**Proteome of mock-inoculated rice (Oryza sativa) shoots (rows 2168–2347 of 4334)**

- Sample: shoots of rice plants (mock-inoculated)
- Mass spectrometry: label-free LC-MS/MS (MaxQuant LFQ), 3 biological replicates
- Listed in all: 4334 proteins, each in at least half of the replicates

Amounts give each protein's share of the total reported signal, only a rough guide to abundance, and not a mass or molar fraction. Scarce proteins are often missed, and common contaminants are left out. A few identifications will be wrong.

{"rank": 2168, "gene": "LOC_Os12g16220", "accession": "Q2QUH7", "name": "Isoflavone reductase, putative, expressed", "abundance (ppm)": 34}
{"rank": 2169, "gene": "NCBP", "accession": "Q10NQ9", "name": "Eukaryotic translation initiation factor NCBP", "abundance (ppm)": 34}
{"rank": 2170, "gene": "LSM8", "accession": "Q5TKF9", "name": "U6 snRNA-associated Sm-like protein LSm8", "abundance (ppm)": 34}
{"rank": 2171, "gene": "Os06g0653800", "accession": "Q67WC9", "name": "Os06g0653800 protein", "abundance (ppm)": 34}
{"rank": 2172, "gene": "Os04g0535600", "accession": "Q0JBF1", "name": "beta-fructofuranosidase", "abundance (ppm)": 34}
{"rank": 2173, "gene": "Os05g0357600", "accession": "Q5W796", "name": "Os05g0357600 protein", "abundance (ppm)": 34}
{"rank": 2174, "gene": "Os01g0217800", "accession": "Q0JPK7", "name": "Os01g0217800 protein", "abundance (ppm)": 34}
{"rank": 2175, "gene": "Os04g0359100", "accession": "Q7XMU7", "name": "Os04g0359100 protein", "abundance (ppm)": 34}
{"rank": 2176, "gene": "Os05g0592100", "accession": "Q6L4S1", "name": "ATP-dependent Clp protease proteolytic subunit", "abundance (ppm)": 34}
{"rank": 2177, "gene": "LOC_Os03g44560", "accession": "Q10G12", "name": "Expressed protein", "abundance (ppm)": 34}
{"rank": 2178, "gene": "PHI-1", "accession": "Q6Z7W3", "name": "Protein PHOSPHATE-INDUCED 1 homolog", "abundance (ppm)": 34}
{"rank": 2179, "gene": "Os08g0554000", "accession": "Q6Z3F7", "name": "Os08g0554000 protein", "abundance (ppm)": 33}
{"rank": 2180, "gene": "Os01g0565600", "accession": "Q656U1", "name": "Os01g0565600 protein", "abundance (ppm)": 33}
{"rank": 2181, "gene": "Os07g0627800", "accession": "Q7XI68", "name": "Os07g0627800 protein", "abundance (ppm)": 33}
{"rank": 2182, "gene": "Os06g0697400", "accession": "A0A0P0X0W6", "name": "Os06g0697400 protein", "abundance (ppm)": 33}
{"rank": 2183, "gene": "Os08g0526300", "accession": "Q7F1E4", "name": "Os08g0526300 protein", "abundance (ppm)": 33}
{"rank": 2184, "gene": "LOC_Os10g31900", "accession": "Q7XDP6", "name": "Splicing factor 3B subunit 4", "abundance (ppm)": 33}
{"rank": 2185, "gene": "LOC_Os11g48040", "accession": "Q2QZ12", "name": "Mitochondrial carrier protein, expressed", "abundance (ppm)": 33}
{"rank": 2186, "gene": "TIC62", "accession": "Q10A77", "name": "Protein TIC 62, chloroplastic", "abundance (ppm)": 33}
{"rank": 2187, "gene": "B1046G12.39", "accession": "Q5QN02", "name": "phosphoribosylaminoimidazole carboxylase", "abundance (ppm)": 33}
{"rank": 2188, "gene": "Os06g0233400", "accession": "Q67UK2", "name": "Defective in cullin neddylation protein", "abundance (ppm)": 33}
{"rank": 2189, "gene": "OsIDHc:1", "accession": "Q33E21", "name": "NAD-dependent isocitrate dehydrogenase c1", "abundance (ppm)": 33}
{"rank": 2190, "gene": "OAT", "accession": "Q10G56", "name": "Ornithine aminotransferase, mitochondrial", "abundance (ppm)": 33}
{"rank": 2191, "gene": "Os01g0223200", "accession": "Q5NAP3", "name": "Os01g0223200 protein", "abundance (ppm)": 33}
{"rank": 2192, "gene": "LOC_Os03g53310", "accession": "Q84MP2", "name": "Emp24/gp25L/p24 family protein, expressed", "abundance (ppm)": 33}
{"rank": 2193, "gene": "LOGL7", "accession": "Q5TKP8", "name": "Probable cytokinin riboside 5'-monophosphate phosphoribohydrolase LOGL7", "abundance (ppm)": 33}
{"rank": 2194, "gene": "LOC_Os10g36690", "accession": "Q94GX1", "name": "Methyltransferase", "abundance (ppm)": 33}
{"rank": 2195, "gene": "LOC_Os03g57760", "accession": "Q852J3", "name": "25.3 kDa vesicle transport protein, putative, expressed", "abundance (ppm)": 33}
{"rank": 2196, "gene": "Os06g0687800", "accession": "Q653F5", "name": "Os06g0687800 protein", "abundance (ppm)": 33}
{"rank": 2197, "gene": "Os01g0532200", "accession": "A0A0P0V3J7", "name": "Os01g0532200 protein", "abundance (ppm)": 33}
{"rank": 2198, "gene": "Os08g0176800", "accession": "Q6ZBS9", "name": "Os08g0176800 protein", "abundance (ppm)": 33}
{"rank": 2199, "gene": "LOC_Os03g63940", "accession": "Q84M80", "name": "Os03g0856400 protein", "abundance (ppm)": 33}
{"rank": 2200, "gene": "Os02g0538700", "accession": "Q6ER87", "name": "Os02g0538700 protein", "abundance (ppm)": 33}
{"rank": 2201, "gene": "Os10g0565100", "accession": "A0A0P0XYC7", "name": "Os10g0565100 protein", "abundance (ppm)": 33}
{"rank": 2202, "gene": "Os09g0494200", "accession": "Q0J0L1", "name": "chitinase", "abundance (ppm)": 33}
{"rank": 2203, "gene": "Os02g0761200", "accession": "Q6Z6H7", "name": "Os02g0761200 protein", "abundance (ppm)": 33}
{"rank": 2204, "gene": "Os09g0505300", "accession": "Q0J0M2", "name": "Acyl-[acyl-carrier-protein] hydrolase", "abundance (ppm)": 33}
{"rank": 2205, "gene": "BIP103", "accession": "Q762B4", "name": "Proton pump-interactor BIP103", "abundance (ppm)": 32}
{"rank": 2206, "gene": "Os04g0348300", "accession": "A0A0P0W9C3", "name": "Os04g0348300 protein", "abundance (ppm)": 32}
{"rank": 2207, "gene": "LOC_Os10g36870", "accession": "Q337C1", "name": "Os10g0512700 protein", "abundance (ppm)": 32}
{"rank": 2208, "gene": "Os03g0713000", "accession": "Q8W314", "name": "Threonine dehydratase", "abundance (ppm)": 32}
{"rank": 2209, "gene": "CBP31", "accession": "P52712", "name": "Serine carboxypeptidase-like", "abundance (ppm)": 32}
{"rank": 2210, "gene": "Os08g0560500", "accession": "Q6YYX5", "name": "Carboxypeptidase", "abundance (ppm)": 32}
{"rank": 2211, "gene": "prx64", "accession": "Q7XSU2", "name": "Peroxidase", "abundance (ppm)": 32}
{"rank": 2212, "gene": "Os06g0211300", "accession": "Q69TW4", "name": "Os06g0211300 protein", "abundance (ppm)": 32}
{"rank": 2213, "gene": "Cht6", "accession": "Q6K8R2", "name": "Chitinase 6", "abundance (ppm)": 32}
{"rank": 2214, "gene": "Os05g0542900", "accession": "Q65XN4", "name": "Os05g0542900 protein", "abundance (ppm)": 32}
{"rank": 2215, "gene": "Os08g0543400", "accession": "Q6ZBI7", "name": "Os08g0543400 protein", "abundance (ppm)": 32}
{"rank": 2216, "gene": "Os09g0540600", "accession": "Q651E0", "name": "Os09g0540600 protein", "abundance (ppm)": 32}
{"rank": 2217, "gene": "Os07g0578600", "accession": "A3BLI0", "name": "5-formyltetrahydrofolate cyclo-ligase", "abundance (ppm)": 32}
{"rank": 2218, "gene": "Os02g0668100", "accession": "Q6ET88", "name": "Os02g0668100 protein", "abundance (ppm)": 32}
{"rank": 2219, "gene": "Os02g0806600", "accession": "Q6K8F1", "name": "Os02g0806600 protein", "abundance (ppm)": 32}
{"rank": 2220, "gene": "LTPL1", "accession": "Q6ASY2", "name": "Non-specific lipid transfer protein-like 1", "abundance (ppm)": 32}
{"rank": 2221, "gene": "NIT4", "accession": "Q6H849", "name": "Bifunctional nitrilase/nitrile hydratase NIT4", "abundance (ppm)": 32}
{"rank": 2222, "gene": "Os02g0101700", "accession": "Q0E4T3", "name": "HECT-type E3 ubiquitin transferase", "abundance (ppm)": 32}
{"rank": 2223, "gene": "Os08g0254900", "accession": "Q0J6W9", "name": "Os08g0254900 protein", "abundance (ppm)": 32}
{"rank": 2224, "gene": "CYP74A2", "accession": "Q7XYS3", "name": "Allene oxide synthase 2", "abundance (ppm)": 32}
{"rank": 2225, "gene": "Os01g0238500", "accession": "Q5NAM3", "name": "aminodeoxychorismate lyase", "abundance (ppm)": 32}
{"rank": 2226, "gene": "LOC_Os12g38170", "accession": "Q2QND6", "name": "Os12g0569500 protein", "abundance (ppm)": 32}
{"rank": 2227, "gene": "Os02g0205200", "accession": "Q0E2X7", "name": "Os02g0205200 protein", "abundance (ppm)": 32}
{"rank": 2228, "gene": "Os01g0908700", "accession": "Q5N6Z8", "name": "Os01g0908700 protein", "abundance (ppm)": 32}
{"rank": 2229, "gene": "LOC_Os03g61810", "accession": "Q75LI1", "name": "Guanine deaminase, putative, expressed", "abundance (ppm)": 32}
{"rank": 2230, "gene": "Os04g0457500", "accession": "A0A0P0WAX0", "name": "Glutathione hydrolase", "abundance (ppm)": 32}
{"rank": 2231, "gene": "Os06g0326500", "accession": "Q69T76", "name": "Os06g0326500 protein", "abundance (ppm)": 32}
{"rank": 2232, "gene": "RPL27", "accession": "O65037", "name": "Large ribosomal subunit protein bL27c", "abundance (ppm)": 32}
{"rank": 2233, "gene": "Os01g0928100", "accession": "Q5JK43", "name": "Os01g0928100 protein", "abundance (ppm)": 32}
{"rank": 2234, "gene": "Os01g0758300", "accession": "Q5JLS6", "name": "phosphoenolpyruvate carboxylase", "abundance (ppm)": 32}
{"rank": 2235, "gene": "Os02g0252100", "accession": "Q6K542", "name": "Os02g0252100 protein", "abundance (ppm)": 32}
{"rank": 2236, "gene": "Os05g0150000", "accession": "B9FMH1", "name": "Pyridoxal phosphate homeostasis protein", "abundance (ppm)": 32}
{"rank": 2237, "gene": "prx4", "accession": "Q9LDL0", "name": "Peroxidase", "abundance (ppm)": 32}
{"rank": 2238, "gene": "Os08g0141400", "accession": "Q6YZ09", "name": "NADH:ubiquinone reductase (non-electrogenic)", "abundance (ppm)": 32}
{"rank": 2239, "gene": "Os01g0178000", "accession": "A0A0P0UYX6", "name": "Os01g0178000 protein", "abundance (ppm)": 32}
{"rank": 2240, "gene": "Os01g0559600", "accession": "Q7F1B4", "name": "Os01g0559600 protein", "abundance (ppm)": 32}
{"rank": 2241, "gene": "Os10g0415800", "accession": "Q338C0", "name": "Acylamino-acid-releasing enzyme 2", "abundance (ppm)": 32}
{"rank": 2242, "gene": "Os01g0290000", "accession": "Q9LGZ3", "name": "Os01g0290000 protein", "abundance (ppm)": 32}
{"rank": 2243, "gene": "LOC_Os11g41890", "accession": "Q2R0P4", "name": "Os11g0637700 protein", "abundance (ppm)": 31}
{"rank": 2244, "gene": "Os02g0822200", "accession": "Q6K6Z5", "name": "Ubiquitin carboxyl-terminal hydrolase", "abundance (ppm)": 31}
{"rank": 2245, "gene": "Os07g0503500", "accession": "A0A0N7KNH8", "name": "Glycosyltransferase", "abundance (ppm)": 31}
{"rank": 2246, "gene": "Os06g0584200", "accession": "Q5VP89", "name": "Os06g0584200 protein", "abundance (ppm)": 31}
{"rank": 2247, "gene": "LOC_Os03g61010", "accession": "Q10BA8", "name": "non-specific serine/threonine protein kinase", "abundance (ppm)": 31}
{"rank": 2248, "gene": "Os05g0401200", "accession": "A0A0P0WMB8", "name": "Os05g0401200 protein", "abundance (ppm)": 31}
{"rank": 2249, "gene": "Os09g0346700", "accession": "Q6ES98", "name": "Os09g0346700 protein", "abundance (ppm)": 31}
{"rank": 2250, "gene": "LOC_Os10g36000", "accession": "Q337E7", "name": "Os10g0503800 protein", "abundance (ppm)": 31}
{"rank": 2251, "gene": "Os05g0136900", "accession": "Q75L39", "name": "Os05g0136900 protein", "abundance (ppm)": 31}
{"rank": 2252, "gene": "EXPA4", "accession": "Q0DHB7", "name": "Expansin-A4", "abundance (ppm)": 31}
{"rank": 2253, "gene": "LOC_Os03g21720", "accession": "Q10LT8", "name": "Os03g0335300 protein", "abundance (ppm)": 31}
{"rank": 2254, "gene": "Os05g0129100", "accession": "A0A0P0WHN0", "name": "acetylornithine transaminase", "abundance (ppm)": 31}
{"rank": 2255, "gene": "CCS", "accession": "Q7XTY9", "name": "Copper chaperone for superoxide dismutase, chloroplastic", "abundance (ppm)": 31}
{"rank": 2256, "gene": "LOC_Os03g20860", "accession": "Q10M34", "name": "Expressed protein", "abundance (ppm)": 31}
{"rank": 2257, "gene": "Os06g0472400", "accession": "A0A0P0WWK3", "name": "Os06g0472400 protein", "abundance (ppm)": 31}
{"rank": 2258, "gene": "Os03g0625700", "accession": "Q0DQ78", "name": "Os03g0625700 protein", "abundance (ppm)": 31}
{"rank": 2259, "gene": "P0506B12.41-2", "accession": "Q5QMG5", "name": "Os01g0837300 protein", "abundance (ppm)": 31}
{"rank": 2260, "gene": "Os07g0608700", "accession": "Q6YTY0", "name": "Small nuclear ribonucleoprotein G", "abundance (ppm)": 31}
{"rank": 2261, "gene": "Os05g0517200", "accession": "Q75II7", "name": "alpha,alpha-trehalose-phosphate synthase (UDP-forming)", "abundance (ppm)": 31}
{"rank": 2262, "gene": "LOC_Os03g57040", "accession": "Q10CG6", "name": "AP complex subunit sigma", "abundance (ppm)": 31}
{"rank": 2263, "gene": "Os01g0120300", "accession": "A0A0P0UX97", "name": "leucine--tRNA ligase", "abundance (ppm)": 31}
{"rank": 2264, "gene": "Os02g0122500", "accession": "Q6Z728", "name": "Os02g0122500 protein", "abundance (ppm)": 31}
{"rank": 2265, "gene": "GWD3", "accession": "Q2QTC2", "name": "Phosphoglucan, water dikinase, chloroplastic", "abundance (ppm)": 31}
{"rank": 2266, "gene": "Os04g0530700", "accession": "Q7X7M4", "name": "Os04g0530700 protein", "abundance (ppm)": 31}
{"rank": 2267, "gene": "Os07g0573800", "accession": "Q6ZL16", "name": "Os07g0573800 protein", "abundance (ppm)": 31}
{"rank": 2268, "gene": "Os09g0408000", "accession": "A0A0P0XM03", "name": "Os09g0408000 protein", "abundance (ppm)": 31}
{"rank": 2269, "gene": "LOC_Os03g62110", "accession": "Q851M0", "name": "Nicotinate phosphoribosyltransferase", "abundance (ppm)": 30}
{"rank": 2270, "gene": "GLB", "accession": "Q6AUR2", "name": "Nitrogen regulatory protein P-II homolog", "abundance (ppm)": 30}
{"rank": 2271, "gene": "LOC_Os03g50160", "accession": "Q53RK6", "name": "Plantacyanin", "abundance (ppm)": 30}
{"rank": 2272, "gene": "Os05g0460000", "accession": "Q6L509", "name": "Os05g0460000 protein", "abundance (ppm)": 30}
{"rank": 2273, "gene": "Os03g0179900", "accession": "Q8H016", "name": "Probable lipoxygenase 6", "abundance (ppm)": 30}
{"rank": 2274, "gene": "HCT1", "accession": "Q0JBZ8", "name": "Hydroxycinnamoyltransferase 1", "abundance (ppm)": 30}
{"rank": 2275, "gene": "Os03g0717000", "accession": "Q0DP45", "name": "Os03g0717000 protein", "abundance (ppm)": 30}
{"rank": 2276, "gene": "LOC_Os03g21490", "accession": "Q10LW5", "name": "ATP-dependent transporter ycf16, putative, expressed", "abundance (ppm)": 30}
{"rank": 2277, "gene": "Os11g0153600", "accession": "A0A0P0XZ68", "name": "Os11g0153600 protein", "abundance (ppm)": 30}
{"rank": 2278, "gene": "Os02g0176100", "accession": "Q6EUQ1", "name": "Os02g0176100 protein", "abundance (ppm)": 30}
{"rank": 2279, "gene": "Os04g0589900", "accession": "Q7XLZ6", "name": "AT-hook motif nuclear-localized protein", "abundance (ppm)": 30}
{"rank": 2280, "gene": "OSJNBb0043H23.11", "accession": "Q75HT8", "name": "Os05g0222200 protein", "abundance (ppm)": 30}
{"rank": 2281, "gene": "RSZP21", "accession": "Q6K4N0", "name": "Serine/arginine-rich splicing factor RSZ21", "abundance (ppm)": 30}
{"rank": 2282, "gene": "Os07g0166700", "accession": "Q7F0P5", "name": "Os07g0166700 protein", "abundance (ppm)": 30}
{"rank": 2283, "gene": "Os04g0558400", "accession": "Q0JB40", "name": "acyl-CoA hydrolase", "abundance (ppm)": 30}
{"rank": 2284, "gene": "Os08g0547100", "accession": "Q6Z9C3", "name": "Probable 6-phosphogluconolactonase 3, chloroplastic", "abundance (ppm)": 30}
{"rank": 2285, "gene": "Os07g0586500", "accession": "Q0D529", "name": "Os07g0586500 protein", "abundance (ppm)": 30}
{"rank": 2286, "gene": "Os04g0107700", "accession": "Q7XRA0", "name": "Os04g0107700 protein", "abundance (ppm)": 30}
{"rank": 2287, "gene": "NAP1", "accession": "Q6ZBH9", "name": "Probable protein NAP1", "abundance (ppm)": 30}
{"rank": 2288, "gene": "Os02g0208100", "accession": "Q6H8E4", "name": "ADP,ATP carrier protein", "abundance (ppm)": 30}
{"rank": 2289, "gene": "Os08g0224500", "accession": "Q84QM8", "name": "glucan endo-1,3-beta-D-glucosidase", "abundance (ppm)": 30}
{"rank": 2290, "gene": "HXK7", "accession": "Q1WM16", "name": "Hexokinase-7", "abundance (ppm)": 30}
{"rank": 2291, "gene": "OJA1212_C06.23", "accession": "Q6YPG2", "name": "Acetyltransferase component of pyruvate dehydrogenase complex", "abundance (ppm)": 30}
{"rank": 2292, "gene": "Os07g0165000", "accession": "Q0D8E4", "name": "proline--tRNA ligase", "abundance (ppm)": 30}
{"rank": 2293, "gene": "Os05g0156700", "accession": "A0A0P0WIG6", "name": "Os05g0156700 protein", "abundance (ppm)": 30}
{"rank": 2294, "gene": "Os04g0467700", "accession": "Q0JCI6", "name": "indole-3-glycerol-phosphate synthase", "abundance (ppm)": 30}
{"rank": 2295, "gene": "LOC_Os11g02630", "accession": "Q2QYI6", "name": "Expressed protein", "abundance (ppm)": 30}
{"rank": 2296, "gene": "Os08g0427900", "accession": "Q7EY69", "name": "Os08g0427900 protein", "abundance (ppm)": 30}
{"rank": 2297, "gene": "Os01g0276500", "accession": "Q5NBQ1", "name": "Os01g0276500 protein", "abundance (ppm)": 30}
{"rank": 2298, "gene": "Os01g0633200", "accession": "Q9SBW2", "name": "Os01g0633200 protein", "abundance (ppm)": 30}
{"rank": 2299, "gene": "P0410E01.39-1", "accession": "Q5ZDX7", "name": "Os01g0614700 protein", "abundance (ppm)": 29}
{"rank": 2300, "gene": "Os01g0708600", "accession": "Q5N9C8", "name": "Trafficking protein particle complex subunit", "abundance (ppm)": 29}
{"rank": 2301, "gene": "Os01g0134900", "accession": "B9EZD5", "name": "Os01g0134900 protein", "abundance (ppm)": 29}
{"rank": 2302, "gene": "Os01g0293900", "accession": "A0A0N7KCT0", "name": "Os01g0293900 protein", "abundance (ppm)": 29}
{"rank": 2303, "gene": "LOC_Os11g39220", "accession": "Q2R1G8", "name": "Acyl-coenzyme A oxidase", "abundance (ppm)": 29}
{"rank": 2304, "gene": "LOC_Os12g31830", "accession": "Q2QQ94", "name": "Hydrolase, carbon-nitrogen family protein, expressed", "abundance (ppm)": 29}
{"rank": 2305, "gene": "LOC_Os03g62600", "accession": "Q75LE2", "name": "Os03g0843100 protein", "abundance (ppm)": 29}
{"rank": 2306, "gene": "CERK1", "accession": "A0A0P0XII1", "name": "Chitin elicitor receptor kinase 1", "abundance (ppm)": 29}
{"rank": 2307, "gene": "Os05g0533100", "accession": "Q0DGH0", "name": "Os05g0533100 protein", "abundance (ppm)": 29}
{"rank": 2308, "gene": "Os01g0964133", "accession": "Q94DL4", "name": "Os01g0964133 protein", "abundance (ppm)": 29}
{"rank": 2309, "gene": "rpl23-A", "accession": "P0C451", "name": "Large ribosomal subunit protein uL23cz/uL23cy", "abundance (ppm)": 29}
{"rank": 2310, "gene": "LOC_Os03g25140", "accession": "Q10KX6", "name": "peptidylprolyl isomerase", "abundance (ppm)": 29}
{"rank": 2311, "gene": "Os09g0513000", "accession": "Q69IN8", "name": "Os09g0513000 protein", "abundance (ppm)": 29}
{"rank": 2312, "gene": "Os05g0539400", "accession": "Q0DGD7", "name": "Beta-galactosidase 8", "abundance (ppm)": 29}
{"rank": 2313, "gene": "Os09g0487600", "accession": "A0A0P0XNS4", "name": "Os09g0487600 protein", "abundance (ppm)": 29}
{"rank": 2314, "gene": "Os07g0205700", "accession": "Q6ZIY1", "name": "Os07g0205700 protein", "abundance (ppm)": 29}
{"rank": 2315, "gene": "Os05g0465100", "accession": "Q6I5K0", "name": "Os05g0465100 protein", "abundance (ppm)": 29}
{"rank": 2316, "gene": "Os08g0366100", "accession": "Q6ZAE3", "name": "Os08g0366100 protein", "abundance (ppm)": 29}
{"rank": 2317, "gene": "Os07g0644300", "accession": "Q8LIB1", "name": "Pre-mRNA-splicing factor SYF1", "abundance (ppm)": 29}
{"rank": 2318, "gene": "Os01g0598600", "accession": "A0A0P0V4T6", "name": "Os01g0598600 protein", "abundance (ppm)": 29}
{"rank": 2319, "gene": "PPT1", "accession": "Q69VR7", "name": "Phosphoenolpyruvate/phosphate translocator 1, chloroplastic", "abundance (ppm)": 29}
{"rank": 2320, "gene": "Os01g0878800", "accession": "Q0JH82", "name": "Os01g0878800 protein", "abundance (ppm)": 29}
{"rank": 2321, "gene": "Os01g0102600", "accession": "Q0JRG4", "name": "Os01g0102600 protein", "abundance (ppm)": 29}
{"rank": 2322, "gene": "Os09g0461900", "accession": "Q67IZ7", "name": "Os09g0461900 protein", "abundance (ppm)": 29}
{"rank": 2323, "gene": "ARP7", "accession": "A3ANB5", "name": "Actin-related protein 7", "abundance (ppm)": 29}
{"rank": 2324, "gene": "Os06g0338900", "accession": "Q5Z6D2", "name": "Translation initiation factor eIF2B subunit gamma", "abundance (ppm)": 29}
{"rank": 2325, "gene": "Os02g0833900", "accession": "Q6EP33", "name": "Peroxidase", "abundance (ppm)": 29}
{"rank": 2326, "gene": "Os02g0288200", "accession": "Q6K8A9", "name": "Os02g0288200 protein", "abundance (ppm)": 29}
{"rank": 2327, "gene": "Os01g0940800", "accession": "Q8S9R1", "name": "Os01g0940800 protein", "abundance (ppm)": 28}
{"rank": 2328, "gene": "Os07g0507000", "accession": "Q0D673", "name": "Probable protein phosphatase 2C 62", "abundance (ppm)": 28}
{"rank": 2329, "gene": "Os05g0346500", "accession": "A0A0P0WKZ6", "name": "mannosyl-glycoprotein endo-beta-N-acetylglucosaminidase", "abundance (ppm)": 28}
{"rank": 2330, "gene": "Os02g0122400", "accession": "B9F267", "name": "Os02g0122400 protein", "abundance (ppm)": 28}
{"rank": 2331, "gene": "LOC_Os03g57140", "accession": "Q10CF2", "name": "Expressed protein", "abundance (ppm)": 28}
{"rank": 2332, "gene": "Os06g0590301", "accession": "Q69X86", "name": "Os06g0590301 protein", "abundance (ppm)": 28}
{"rank": 2333, "gene": "Os05g0151000", "accession": "A0A0P0WI29", "name": "DNA-directed RNA polymerase subunit", "abundance (ppm)": 28}
{"rank": 2334, "gene": "Os09g0339000", "accession": "Q6ESN7", "name": "Os09g0339000 protein", "abundance (ppm)": 28}
{"rank": 2335, "gene": "LOC_Os11g16550", "accession": "Q53M04", "name": "GUN4-like family protein, expressed", "abundance (ppm)": 28}
{"rank": 2336, "gene": "PDIL5-1", "accession": "Q10N04", "name": "Protein disulfide isomerase-like 5-1", "abundance (ppm)": 28}
{"rank": 2337, "gene": "ARF12/ARF25", "accession": "Q0J951", "name": "Auxin response factor 12", "abundance (ppm)": 28}
{"rank": 2338, "gene": "Os05g0556700", "accession": "Q0DG27", "name": "CCT-beta", "abundance (ppm)": 28}
{"rank": 2339, "gene": "Os01g0698000", "accession": "Q8LJ05", "name": "Os01g0698000 protein", "abundance (ppm)": 28}
{"rank": 2340, "gene": "Os09g0347700", "accession": "Q6ES11", "name": "Os09g0347700 protein", "abundance (ppm)": 28}
{"rank": 2341, "gene": "Os06g0559500", "accession": "Q5Z7F8", "name": "Os06g0559500 protein", "abundance (ppm)": 28}
{"rank": 2342, "gene": "Os01g0913100", "accession": "Q5N7W9", "name": "Os01g0913100 protein", "abundance (ppm)": 28}
{"rank": 2343, "gene": "APY2", "accession": "Q6Z4P2", "name": "Probable apyrase 2", "abundance (ppm)": 28}
{"rank": 2344, "gene": "Os03g0712400", "accession": "Q0DP60", "name": "Os03g0712400 protein", "abundance (ppm)": 28}
{"rank": 2345, "gene": "Os06g0664200", "accession": "Q655Y9", "name": "fructose-bisphosphatase", "abundance (ppm)": 28}
{"rank": 2346, "gene": "Os06g0210500", "accession": "Q69TX3", "name": "Os06g0210500 protein", "abundance (ppm)": 28}
{"rank": 2347, "gene": "CPK12", "accession": "Q7XSQ5", "name": "Calcium-dependent protein kinase 12", "abundance (ppm)": 28}